== Protein content of human hTERT-immortalized retinal pigment epithelial (RPE) cells [1-234 of 3049] ==

Human hTERT-immortalized retinal pigment epithelial cells were grown in SILAC medium with light or heavy arginine and lysine. Cells were treated with either DMSO or LP-935509, which inhibits the kinases AAK1 and BMP2K. These kinases are usually known for their role in endocytosis, but this study finds they also regulate focal adhesions and cell migration. The two cultures were mixed 1:1 and digested, and the unenriched peptides were analysed. This page describes what the mixed cells contain rather than any difference between the treatments.

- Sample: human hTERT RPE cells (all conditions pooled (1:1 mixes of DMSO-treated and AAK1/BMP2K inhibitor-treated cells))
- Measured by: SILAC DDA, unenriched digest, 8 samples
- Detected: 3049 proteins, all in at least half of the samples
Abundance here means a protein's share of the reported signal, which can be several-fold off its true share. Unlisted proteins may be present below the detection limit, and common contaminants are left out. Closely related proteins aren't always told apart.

rank,gene_name,accession,amount (%)
1,VIM,P08670,7.3
2,ACTG1,P63261,5.1
3,GAPDH,P04406,2.7
4,EEF1A1,P68104,2.1
5,PKM,P14618,1.9
6,FLNA,P21333,1.7
7,MYH9,P35579,1.7
8,ANXA2,P07355,1.7
9,TUBB4B,P68371,1.5
10,TUBA1A,Q71U36,1.5
11,ENO1,P06733,1.4
12,HSP90AB1,P08238,1.1
13,ACTN4,O43707,1
14,EEF2,P13639,1
15,HSPA8,P11142,0.97
16,AHNAK,Q09666,0.92
17,LGALS1,P09382,0.74
18,H2BC14,Q99879,0.72
19,PPIA,P62937,0.71
20,LDHA,P00338,0.7
21,TLN1,Q9Y490,0.65
22,PFN1,P07737,0.63
23,ALDOA,P04075,0.52
24,VCL,P18206,0.52
25,S100A6,P06703,0.51
26,HSPD1,P10809,0.5
27,TPI1,P60174,0.5
28,CFL1,P23528,0.5
29,YWHAZ,P63104,0.47
30,LMNA,P02545,0.47
31,CLTC,Q00610,0.46
32,ANXA5,P08758,0.46
33,HSP90AA1,P07900,0.44
34,NPM1,P06748,0.44
35,MSN,P26038,0.41
36,TAGLN2,P37802,0.4
37,HSP90B1,P14625,0.4
38,TGM2,P21980,0.4
39,ANXA1,P04083,0.37
40,FASN,P49327,0.37
41,CALR,P27797,0.35
42,PLEC,Q15149,0.34
43,H4C1,P62805,0.34
44,TUBB,P07437,0.33
45,DYNC1H1,Q14204,0.31
46,TKT,P29401,0.31
47,LDHB,P07195,0.3
48,ACTN1,P12814,0.3
49,H2AC20,Q16777,0.3
50,VCP,P55072,0.29
51,FLNB,O75369,0.28
52,ATP5F1B,P06576,0.28
53,PGAM1,P18669,0.27
54,EIF4A1,P60842,0.27
55,HNRNPK,P61978,0.27
56,HSPA5,P11021,0.27
57,EEF1G,P26641,0.26
58,CSE1L,P55060,0.26
59,H2AZ2,Q71UI9,0.25
60,HNRNPA2B1,P22626,0.25
61,HNRNPA1,P09651,0.24
62,SPTAN1,Q13813,0.24
63,SPTBN1,Q01082,0.23
64,XRCC5,P13010,0.23
65,KPNB1,Q14974,0.23
66,PGK1,P00558,0.23
67,RPL4,P36578,0.22
68,TUBB3,Q13509,0.22
69,P4HB,P07237,0.22
70,RPLP1,P05386,0.22
71,NCL,P19338,0.22
72,PDIA3,P30101,0.22
73,RPLP2,P05387,0.22
74,PRDX1,Q06830,0.21
75,UCHL1,P09936,0.21
76,PTBP1,P26599,0.21
77,EIF5A,P63241,0.21
78,MYL6,P60660,0.2
79,IQGAP1,P46940,0.2
80,EZR,P15311,0.2
81,UBA1,P22314,0.2
82,NME2,P22392,0.2
83,CTSD,P07339,0.19
84,RPSA,P08865,0.19
85,TPM4,P67936,0.19
86,RACK1,P63244,0.19
87,CAP1,Q01518,0.19
88,GDI2,P50395,0.19
89,PSAP,P07602,0.19
90,HSPB1,P04792,0.19
91,CLIC1,O00299,0.18
92,TUBA1B,P68363,0.18
93,CALM3,P0DP25,0.18
94,ANXA6,P08133,0.17
95,GSTP1,P09211,0.17
96,RPL6,Q02878,0.17
97,MT2A,P02795,0.17
98,RPS3,P23396,0.17
99,DPYSL2,Q16555,0.17
100,HNRNPU,Q00839,0.17
101,NAP1L1,P55209,0.16
102,YWHAE,P62258,0.16
103,RPS12,P25398,0.15
104,RPLP0,P05388,0.15
105,KRT18,P05783,0.15
106,TXN,P10599,0.15
107,WDR1,O75083,0.15
108,FN1,P02751,0.15
109,ACTB,P60709,0.15
110,ATP5F1A,P25705,0.15
111,MYL12A,P19105,0.15
112,CCT6A,P40227,0.15
113,RPL3,P39023,0.15
114,SERPINH1,P50454,0.15
115,PRKDC,P78527,0.14
116,HSPA9,P38646,0.14
117,CCT2,P78371,0.14
118,PLS3,P13797,0.14
119,RAN,P62826,0.14
120,H3-3A,P84243,0.14
121,GANAB,Q14697,0.14
122,TCP1,P17987,0.14
123,RPS4X,P62701,0.14
124,ACLY,P53396,0.14
125,RPL7A,P62424,0.14
126,CCT3,P49368,0.14
127,PGD,P52209,0.14
128,IPO5,O00410,0.13
129,HNRNPM,P52272,0.13
130,UGDH,O60701,0.13
131,PABPC1,P11940,0.13
132,SYNCRIP,O60506,0.13
133,PSMD2,Q13200,0.13
134,CCT5,P48643,0.13
135,RPL7,P18124,0.13
136,RPS3A,P61247,0.13
137,MDH2,P40926,0.13
138,EEF1D,P29692,0.13
139,EEF1B2,P24534,0.12
140,CCT8,P50990,0.12
141,RPS2,P15880,0.12
142,CCT4,P50991,0.12
143,KRT8,P05787,0.11
144,PPP2R1A,P30153,0.11
145,ZYX,Q15942,0.11
146,ACTR3,P61158,0.11
147,MVP,Q14764,0.11
148,RPS9,P46781,0.11
149,ARHGDIA,P52565,0.11
150,TMSB10,P63313,0.11
151,PCBP2,Q15366,0.11
152,DHX9,Q08211,0.11
153,RPS13,P62277,0.11
154,PDIA6,Q15084,0.11
155,CAPN2,P17655,0.11
156,RPS8,P62241,0.11
157,HNRNPD,Q14103,0.11
158,YWHAQ,P27348,0.11
159,SLC25A6,P12236,0.11
160,RPS27A,P62979,0.11
161,XRCC6,P12956,0.11
162,SFPQ,P23246,0.11
163,MATR3,P43243,0.1
164,HNRNPC,P07910,0.1
165,NONO,Q15233,0.1
166,CCT7,Q99832,0.1
167,YBX1,P67809,0.1
168,HSPA1B,P0DMV9,0.1
169,HNRNPH1,P31943,0.1
170,RPS7,P62081,0.1
171,DDX39B,Q13838,0.099
172,RPL10A,P62906,0.098
173,PARK7,Q99497,0.098
174,CALU,O43852,0.098
175,DNAJA1,P31689,0.096
176,TXNRD1,Q16881,0.095
177,PPIB,P23284,0.094
178,DDX3X,O00571,0.094
179,SND1,Q7KZF4,0.094
180,LRPPRC,P42704,0.094
181,MYOF,Q9NZM1,0.093
182,CAPNS1,P04632,0.092
183,TUBB8,Q3ZCM7,0.092
184,PFKP,Q01813,0.09
185,FSCN1,Q16658,0.09
186,RPL12,P30050,0.088
187,SH3BGRL3,Q9H299,0.088
188,PEBP1,P30086,0.088
189,ILF3,Q12906,0.088
190,G6PD,P11413,0.087
191,PRDX6,P30041,0.087
192,ITGB1,P05556,0.085
193,PPA1,Q15181,0.085
194,HNRNPA0,Q13151,0.085
195,SET,Q01105,0.084
196,YWHAB,P31946,0.084
197,CORO1C,Q9ULV4,0.084
198,DDX5,P17844,0.083
199,PA2G4,Q9UQ80,0.082
200,PCBP1,Q15365,0.082
201,RPL13,P26373,0.082
202,MAP1B,P46821,0.082
203,RTN4,Q9NQC3,0.081
204,STIP1,P31948,0.081
205,GSTO1,P78417,0.081
206,HSPA4,P34932,0.08
207,ARF4,P18085,0.08
208,EIF4G1,Q04637,0.079
209,COPA,P53621,0.079
210,iRT-fusion-cRAP,iRT-fusion-cRAP,0.079
211,PRRT3,Q5FWE3,0.078
212,MAP4,P27816,0.078
213,PYGB,P11216,0.077
214,CD44,P16070,0.077
215,EIF3A,Q14152,0.077
216,CLIC4,Q9Y696,0.076
217,CNN3,Q15417,0.075
218,PAICS,P22234,0.075
219,RPS15,P62841,0.075
220,RPL5,P46777,0.074
221,HNRNPL,P14866,0.074
222,CAPZB,P47756,0.074
223,HYOU1,Q9Y4L1,0.073
224,TRIM28,Q13263,0.073
225,RNH1,P13489,0.073
226,PRKCSH,P14314,0.072
227,ATIC,P31939,0.072
228,AAK1,Q2M2I8,0.071
229,PPP1CA,P62136,0.071
230,RPL9,P32969,0.071
231,RPL18,Q07020,0.071
232,YWHAG,P61981,0.071
233,RPL23,P62829,0.071
234,RPS16,P62249,0.071

Values are each protein's share of the total measured intensity, not absolute amounts. Vimentin leads the list, followed by cytoplasmic actin, glycolytic enzymes such as GAPDH, pyruvate kinase and enolase, and cytoskeletal proteins including filamin-A, non-muscle myosin-9 and tubulins. The focal adhesion proteins talin-1 and vinculin also rank high, which fits an adherent, migratory cell.